# Proteins in abundant-protein-depleted blood serum from healthy human adults (1 to 273 of 1093)

Serum from healthy adults, collected as the comparison group in a study searching for blood markers of glioblastoma outcome. Before digestion, each sample passed through an antibody column that removes 14 of the most abundant serum proteins, including albumin, IgG, IgA, IgM, transferrin, haptoglobin, fibrinogen, alpha-1-antitrypsin, apolipoproteins A-I and A-II, complement C3 and alpha-2-macroglobulin. This lets less plentiful proteins be detected.

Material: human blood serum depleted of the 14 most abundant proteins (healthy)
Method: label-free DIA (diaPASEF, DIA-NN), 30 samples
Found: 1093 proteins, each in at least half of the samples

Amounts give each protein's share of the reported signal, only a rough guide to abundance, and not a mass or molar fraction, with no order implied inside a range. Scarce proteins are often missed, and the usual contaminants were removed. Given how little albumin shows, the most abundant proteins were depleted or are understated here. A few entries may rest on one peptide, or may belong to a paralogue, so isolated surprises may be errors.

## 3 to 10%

| Gene | Protein id | Protein |
| --- | --- | --- |
| APOA1 | P02647 | Apolipoprotein A-I |

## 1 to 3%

| Gene name | Accession | Protein |
| --- | --- | --- |
| A1BG | P04217 | Alpha-1B-glycoprotein |
| AFM | P43652 | Afamin |
| AGT | P01019 | Angiotensinogen |
| AHSG | P02765 | Alpha-2-HS-glycoprotein |
| ALB | P02768 | Albumin |
| APOA2 | P02652 | Apolipoprotein A-II |
| APOA4 | P06727 | Apolipoprotein A-IV |
| APOB | P04114 | Apolipoprotein B-100 |
| APOD | P05090 | Apolipoprotein D |
| APOH | P02749 | Beta-2-glycoprotein 1 |
| AZGP1 | P25311 | Zinc-alpha-2-glycoprotein |
| C3 | P01024 | Complement C3 |
| C4A/C4B | P0C0L4 | Complement C4-A |
| CFB | P00751 | Complement factor B |
| CLU | P10909 | Clusterin |
| CP | P00450 | Ceruloplasmin |
| FN1 | P02751 | Fibronectin |
| GC | P02774 | Vitamin D-binding protein |
| HPX | P02790 | Hemopexin |
| IGHM | P01871 | Immunoglobulin heavy constant mu |
| ITIH1 | P19827 | Inter-alpha-trypsin inhibitor heavy chain H1 |
| ITIH2 | P19823 | Inter-alpha-trypsin inhibitor heavy chain H2 |
| ITIH4 | Q14624 | Inter-alpha-trypsin inhibitor heavy chain H4 |
| KNG1 | P01042 | Kininogen-1 |
| PLG | P00747 | Plasminogen |
| PPBP | P02775 | Platelet basic protein |
| SAA4 | P35542 | Serum amyloid A-4 protein |
| SERPINA3 | P01011 | Alpha-1-antichymotrypsin |
| SERPINC1 | P01008 | Antithrombin-III |
| SERPIND1 | P05546 | Heparin cofactor 2 |
| SERPING1 | P05155 | Plasma protease C1 inhibitor |
| VTN | P04004 | Vitronectin |

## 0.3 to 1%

| Gene | Protein id | Protein |
| --- | --- | --- |
| AMBP | P02760 | Protein AMBP |
| ANXA6 | P08133 | Annexin A6 |
| APCS | P02743 | Serum amyloid P-component |
| APOC2 | P02655 | Apolipoprotein C-II |
| APOE | P02649 | Apolipoprotein E |
| C1QA | P02745 | Complement C1q subcomponent subunit A |
| C1QB | P02746 | Complement C1q subcomponent subunit B |
| C1QC | P02747 | Complement C1q subcomponent subunit C |
| C1R/C1RL | P00736 | Complement C1r subcomponent |
| C1S | P09871 | Complement C1s subcomponent |
| C2 | P06681 | Complement C2 |
| C4B | P0C0L5 | Complement C4-B |
| C4BPA | P04003 | C4b-binding protein alpha chain |
| C4BPB | P20851 | C4b-binding protein beta chain |
| C5 | P01031 | Complement C5 |
| C6 | P13671 | Complement component C6 |
| C7 | P10643 | Complement component C7 |
| C8A | P07357 | Complement component C8 alpha chain |
| C8B | P07358 | Complement component C8 beta chain |
| C8G | P07360 | Complement component C8 gamma chain |
| C9 | P02748 | Complement component C9 |
| CFH/CFHR1 | P08603 | Complement factor H |
| CPN1 | P15169 | Carboxypeptidase N catalytic chain |
| CPN2 | P22792 | Carboxypeptidase N subunit 2 |
| F10 | P00742 | Coagulation factor X |
| F12 | P00748 | Coagulation factor XII |
| F2 | P00734 | Prothrombin |
| GSN | P06396 | Gelsolin |
| HABP2 | Q14520 | Factor VII-activating protease |
| HP | P00738 | Haptoglobin |
| HRG | P04196 | Histidine-rich glycoprotein |
| IGFALS | P35858 | Insulin-like growth factor-binding protein complex acid labile subunit |
| IGHA1/IGHA2 | P01876 | Immunoglobulin heavy constant alpha 1 |
| IGHG1 | P01857 | Immunoglobulin heavy constant gamma 1 |
| KLKB1 | P03952 | Plasma kallikrein |
| LRG1 | P02750 | Leucine-rich alpha-2-glycoprotein |
| LUM | P51884 | Lumican |
| PGLYRP2 | Q96PD5 | N-acetylmuramoyl-L-alanine amidase |
| PON1 | P27169 | Serum paraoxonase/arylesterase 1 |
| PROS1 | P07225 | Vitamin K-dependent protein S |
| RBP4 | P02753 | Retinol-binding protein 4 |
| SERPINA1 | P01009 | Alpha-1-antitrypsin |
| SERPINA4 | P29622 | Kallistatin |
| SERPINA6 | P08185 | Corticosteroid-binding globulin |
| SERPINF2 | P08697 | Alpha-2-antiplasmin |
| TF | P02787 | Serotransferrin |
| TTR | P02766 | Transthyretin |

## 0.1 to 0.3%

| Gene | Accession | Protein name |
| --- | --- | --- |
| A2M | P01023 | Alpha-2-macroglobulin |
| ACTB/ACTA2/ACTG1/… | P60709 | Actin, cytoplasmic 1 |
| APOC1 | P02654 | Apolipoprotein C-I |
| APOC4 | P55056 | Apolipoprotein C-IV |
| APOL1 | O14791 | Apolipoprotein L1 |
| APOM | O95445 | Apolipoprotein M |
| ATRN | O75882 | Attractin |
| BAIAP3 | O94812 | BAI1-associated protein 3 |
| BBS7 | Q8IWZ6 | BBSome complex member BBS7 |
| BCHE | P06276 | Cholinesterase |
| CA1 | P00915 | Carbonic anhydrase 1 |
| CD5L | O43866 | CD5 antigen-like |
| CFHR1 | Q03591 | Complement factor H-related protein 1 |
| CFI | P05156 | Complement factor I |
| CLEC3B | P05452 | Tetranectin |
| CNDP1 | Q96KN2 | Beta-Ala-His dipeptidase |
| CPB2 | Q96IY4 | Carboxypeptidase B2 |
| ECM1 | Q16610 | Extracellular matrix protein 1 |
| F9 | P00740 | Coagulation factor IX |
| FCN3 | O75636 | Ficolin-3 |
| FETUB | Q9UGM5 | Fetuin-B |
| FGA | P02671 | Fibrinogen alpha chain |
| GPLD1 | P80108 | Phosphatidylinositol-glycan-specific phospholipase D |
| GPX3 | P22352 | Glutathione peroxidase 3 |
| HBA1 | P69905 | Hemoglobin subunit alpha |
| HBB | P68871 | Hemoglobin subunit beta |
| IGFBP3 | P17936 | Insulin-like growth factor-binding protein 3 |
| IGHA2 | P01877 | Immunoglobulin heavy constant alpha 2 |
| IGHG2 | P01859 | Immunoglobulin heavy constant gamma 2 |
| IGHV3-15/IGHV3-73/IGHV3-72 | A0A0B4J1V0 | Immunoglobulin heavy variable 3-15 |
| IGKC | P01834 | Immunoglobulin kappa constant |
| IGKV2D-30/IGKV2D-26/IGKV2-30 | A0A075B6S6 | Immunoglobulin kappa variable 2D-30 |
| IGKV3-20 | P01619 | Immunoglobulin kappa variable 3-20 |
| IGKV3D-11/IGKV3-11 | A0A0A0MRZ8 | Immunoglobulin kappa variable 3D-11 |
| IGLL5 | B9A064 | Immunoglobulin lambda-like polypeptide 5 |
| ITIH3 | Q06033 | Inter-alpha-trypsin inhibitor heavy chain H3 |
| JCHAIN | P01591 | Immunoglobulin J chain |
| LCAT | P04180 | Phosphatidylcholine-sterol acyltransferase |
| LGALS3BP | Q08380 | Galectin-3-binding protein |
| LYZ | P61626 | Lysozyme C |
| ORM1 | P02763 | Alpha-1-acid glycoprotein 1 |
| ORM2 | P19652 | Alpha-1-acid glycoprotein 2 |
| PON3 | Q15166 | Serum paraoxonase/lactonase 3 |
| PZP | P20742 | Pregnancy zone protein |
| SELENOP | P49908 | Selenoprotein P |
| SELL | P14151 | L-selectin |
| SERPINA5 | P05154 | Plasma serine protease inhibitor |
| SERPINF1 | P36955 | Pigment epithelium-derived factor |
| THBS1 | P07996 | Thrombospondin-1 |
| TTN | Q8WZ42 | Titin |

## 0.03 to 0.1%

| Symbol | Accession | Description |
| --- | --- | --- |
| ACTBL2 | Q562R1 | Beta-actin-like protein 2 |
| ADIPOQ | Q15848 | Adiponectin |
| ALDH1A3 | P47895 | Retinaldehyde dehydrogenase 3 |
| APOC3 | P02656 | Apolipoprotein C-III |
| BTD | P43251 | Biotinidase |
| C1RL | Q9NZP8 | Complement C1r subcomponent-like protein |
| CD14 | P08571 | Monocyte differentiation antigen CD14 |
| CD44 | P16070 | CD44 antigen |
| CDH5 | P33151 | Cadherin-5 |
| CFD | P00746 | Complement factor D |
| CFHR3/CFHR4 | Q02985 | Complement factor H-related protein 3 |
| CFHR4 | Q92496 | Complement factor H-related protein 4 |
| CFP | P27918 | Properdin |
| CRP | P02741 | C-reactive protein |
| CRTAC1 | Q9NQ79 | Cartilage acidic protein 1 |
| CST3 | P01034 | Cystatin-C |
| DBH | P09172 | Dopamine beta-hydroxylase |
| ECPAS | Q5VYK3 | Proteasome adapter and scaffold protein ECM29 |
| EFEMP1 | Q12805 | EGF-containing fibulin-like extracellular matrix protein 1 |
| F11 | P03951 | Coagulation factor XI |
| F5 | P12259 | Coagulation factor V |
| FBLN1 | P23142 | Fibulin-1 |
| FCGBP | Q9Y6R7 | IgGFc-binding protein |
| FCN2 | Q15485 | Ficolin-2 |
| GALE | Q14376 | UDP-glucose 4-epimerase |
| GAPDH | P04406 | Glyceraldehyde-3-phosphate dehydrogenase |
| GP1BA | P07359 | Platelet glycoprotein Ib alpha chain |
| GP5 | P40197 | Platelet glycoprotein V |
| HBD/HBB | P02042 | Hemoglobin subunit delta |
| HCFC2 | Q9Y5Z7 | Host cell factor 2 |
| HGFAC | Q04756 | Hepatocyte growth factor activator serine protease |
| HPR | P00739 | Haptoglobin-related protein |
| IDE | P14735 | Insulin-degrading enzyme |
| IGHG4 | P01861 | Immunoglobulin heavy constant gamma 4 |
| IGHV3-7 | P01780 | Immunoglobulin heavy variable 3-7 |
| IGHV3-74/IGHV3-23 | A0A0B4J1X5 | Immunoglobulin heavy variable 3-74 |
| IGHV4-34 | P06331 | Immunoglobulin heavy variable 4-34 |
| IGKV2D-24/IGKV2-24 | A0A075B6R9 | Probable non-functional immunoglobulin kappa variable 2D-24 |
| IGKV3-7 | A0A075B6H7 | Probable non-functional immunoglobulin kappa variable 3-7 |
| IGKV3D-20 | A0A0C4DH25 | Immunoglobulin kappa variable 3D-20 |
| IGKV4-1 | P06312 | Immunoglobulin kappa variable 4-1 |
| IGLC7 | A0M8Q6 | Immunoglobulin lambda constant 7 |
| IL1RAP | Q9NPH3 | Interleukin-1 receptor accessory protein |
| ILF3 | Q12906 | Interleukin enhancer-binding factor 3 |
| INCENP | Q9NQS7 | Inner centromere protein |
| IQGAP1 | P46940 | Ras GTPase-activating-like protein IQGAP1 |
| LBP | P18428 | Lipopolysaccharide-binding protein |
| LPA | P08519 | Apolipoprotein(a) |
| LTBP1 | Q14766 | Latent-transforming growth factor beta-binding protein 1 |
| LYVE1 | Q9Y5Y7 | Lymphatic vessel endothelial hyaluronic acid receptor 1 |
| MASP1 | P48740 | Mannan-binding lectin serine protease 1 |
| MASP2 | O00187 | Mannan-binding lectin serine protease 2 |
| MBL2 | P11226 | Mannose-binding protein C |
| MMRN2 | Q9H8L6 | Multimerin-2 |
| MST1 | P26927 | Hepatocyte growth factor-like protein |
| PCYOX1 | Q9UHG3 | Prenylcysteine oxidase 1 |
| PDE4DIP | Q5VU43 | Myomegalin |
| PF4/PF4V1 | P02776 | Platelet factor 4 |
| PI16 | Q6UXB8 | Peptidase inhibitor 16 |
| PLTP | P55058 | Phospholipid transfer protein |
| POTEJ/ACTB/ACTA2/… | P0CG39 | POTE ankyrin domain family member J |
| PRG4 | Q92954 | Proteoglycan 4 |
| PROC | P04070 | Vitamin K-dependent protein C |
| PROZ | P22891 | Vitamin K-dependent protein Z |
| PRSS12 | P56730 | Neurotrypsin |
| QSOX1 | O00391 | Sulfhydryl oxidase 1 |
| RCN1 | Q15293 | Reticulocalbin-1 |
| RELN | P78509 | Reelin |
| S100A8 | P05109 | Protein S100-A8 |
| S100A9 | P06702 | Protein S100-A9 |
| SERPINA10 | Q9UK55 | Protein Z-dependent protease inhibitor |
| SERPINA7 | P05543 | Thyroxine-binding globulin |
| SHBG | P04278 | Sex hormone-binding globulin |
| SPARC | P09486 | SPARC |
| SRGN | P10124 | Serglycin |
| TAFAZZIN | Q16635 | Tafazzin |
| TFRC | P02786 | Transferrin receptor protein 1 |
| URB1 | O60287 | Nucleolar pre-ribosomal-associated protein 1 |
| VASN | Q6EMK4 | Vasorin |
| VWF | P04275 | von Willebrand factor |
| YTHDC2 | Q9H6S0 | 3'-5' RNA helicase YTHDC2 |

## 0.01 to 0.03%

| Gene | Protein id | Name |
| --- | --- | --- |
| APMAP | Q9HDC9 | Adipocyte plasma membrane-associated protein |
| APOF | Q13790 | Apolipoprotein F |
| BLVRB | P30043 | Flavin reductase (NADPH) |
| BOD1L1 | Q8NFC6 | Biorientation of chromosomes in cell division protein 1-like 1 |
| CA2 | P00918 | Carbonic anhydrase 2 |
| CDC5L | Q99459 | Cell division cycle 5-like protein |
| CETP | P11597 | Cholesteryl ester transfer protein |
| CFHR5 | Q9BXR6 | Complement factor H-related protein 5 |
| CHL1 | O00533 | Neural cell adhesion molecule L1-like protein |
| COLEC11 | Q9BWP8 | Collectin-11 |
| COMP | P49747 | Cartilage oligomeric matrix protein |
| CTBS | Q01459 | Di-N-acetylchitobiase |
| EGFR | P00533 | Epidermal growth factor receptor |
| ENO1 | P06733 | Alpha-enolase |
| F13B | P05160 | Coagulation factor XIII B chain |
| FLNC | Q14315 | Filamin-C |
| GNPTG | Q9UJJ9 | N-acetylglucosamine-1-phosphotransferase subunit gamma |
| HSPA5 | P11021 | Endoplasmic reticulum chaperone BiP |
| ICAM2 | P13598 | Intercellular adhesion molecule 2 |
| IGFBP5 | P24593 | Insulin-like growth factor-binding protein 5 |
| IGHV3-30/IGHV3-33/IGHV3-30-3/… | P01768 | Immunoglobulin heavy variable 3-30 |
| IGHV5-51 | A0A0C4DH38 | Immunoglobulin heavy variable 5-51 |
| IGHV6-1 | A0A0B4J1U7 | Immunoglobulin heavy variable 6-1 |
| IGKV1-5 | P01602 | Immunoglobulin kappa variable 1-5 |
| IGLV1-47 | P01700 | Immunoglobulin lambda variable 1-47 |
| IGLV1-51 | P01701 | Immunoglobulin lambda variable 1-51 |
| IGLV7-46/IGLV7-43 | A0A075B6I9 | Immunoglobulin lambda variable 7-46 |
| INHBC | P55103 | Inhibin beta C chain |
| ITGAL | P20701 | Integrin alpha-L |
| LCP1 | P13796 | Plastin-2 |
| LDHB | P07195 | L-lactate dehydrogenase B chain |
| MAN1A1 | P33908 | Mannosyl-oligosaccharide 1,2-alpha-mannosidase IA |
| MCAM | P43121 | Cell surface glycoprotein MUC18 |
| MEGF8 | Q7Z7M0 | Multiple epidermal growth factor-like domains protein 8 |
| MENT | Q9BUN1 | Protein MENT |
| MMRN1 | Q13201 | Multimerin-1 |
| NCAM1 | P13591 | Neural cell adhesion molecule 1 |
| OAF | Q86UD1 | Out at first protein homolog |
| OGDHL | Q9ULD0 | 2-oxoglutarate dehydrogenase-like, mitochondrial |
| OLFM1 | Q99784 | Noelin |
| P0DOX7 | P0DOX7 | Immunoglobulin kappa light chain |
| PCOLCE | Q15113 | Procollagen C-endopeptidase enhancer 1 |
| PEPD | P12955 | Xaa-Pro dipeptidase |
| PFN1 | P07737 | Profilin-1 |
| PPIA | P62937 | Peptidyl-prolyl cis-trans isomerase A |
| PRDX2 | P32119 | Peroxiredoxin-2 |
| PRPF8 | Q6P2Q9 | Pre-mRNA-processing-splicing factor 8 |
| PTGDS | P41222 | Prostaglandin-H2 D-isomerase |
| PTPRJ | Q12913 | Receptor-type tyrosine-protein phosphatase eta |
| PVR | P15151 | Poliovirus receptor |
| RAP1B | P61224 | Ras-related protein Rap-1b |
| REC8 | O95072 | Meiotic recombination protein REC8 homolog |
| SAA1 | P0DJI8 | Serum amyloid A-1 protein |
| SLC22A9 | Q8IVM8 | Organic anion transporter 7 |
| SPP2 | Q13103 | Secreted phosphoprotein 24 |
| TAGLN2 | P37802 | Transgelin-2 |
| TGFBI | Q15582 | Transforming growth factor-beta-induced protein ig-h3 |
| THBS4/COMP | P35443 | Thrombospondin-4 |
| TIMP1 | P01033 | Metalloproteinase inhibitor 1 |
| TK2 | O00142 | Thymidine kinase 2, mitochondrial |
| TNXB | P22105 | Tenascin-X |
| VNN1 | O95497 | Pantetheinase |

The top of the list consists mainly of classic plasma proteins, most of them made by the liver: apolipoproteins, complement components, serpin protease inhibitors and carriers such as hemopexin, vitamin D-binding protein and afamin. Several proteins targeted by the depletion column, such as apolipoprotein A-I, albumin and complement C3, still rank near the top. Removal is incomplete, so their levels here understate their true abundance in serum. Values are each protein's share of the total measured signal, not absolute amounts.